**Sus scrofa FBXL20, F-box and leucine rich repeat protein 20 [A0A8W4FHU9]**

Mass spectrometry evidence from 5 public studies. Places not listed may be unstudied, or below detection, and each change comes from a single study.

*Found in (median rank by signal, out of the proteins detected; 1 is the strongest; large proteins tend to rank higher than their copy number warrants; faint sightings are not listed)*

granulosa cells: no. 2100 of 4300 (1 study)
pancreatic ductal organoids: no. 4100 of 8300 (1 study)
lung: no. 3600 of 6100 (1 study)
pancreas: no. 4200 of 6900 (1 study)
pituitary gland: no. 4100 of 6400 (1 study)